## ZEAMMB73_Zm00001d009022 – NmrA-like negative transcriptional regulator family protein in Zea mays [A0A1D6FHA8]

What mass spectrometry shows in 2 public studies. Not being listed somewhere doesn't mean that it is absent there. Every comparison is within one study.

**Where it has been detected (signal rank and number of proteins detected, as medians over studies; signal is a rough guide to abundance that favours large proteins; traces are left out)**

- root [no. 1300 of 2200 (1 study)]

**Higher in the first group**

- roots of greenhouse-grown maize plants inoculated with Andropogon virginicus soil rhizobiota; live vs autoclaved Andropogon inoculum, both under drought: 3.2x (n=3)
- roots of greenhouse-grown maize plants inoculated with Andropogon virginicus soil rhizobiota; live vs autoclaved Andropogon inoculum, both under ambient moisture: 7.2x (n=3)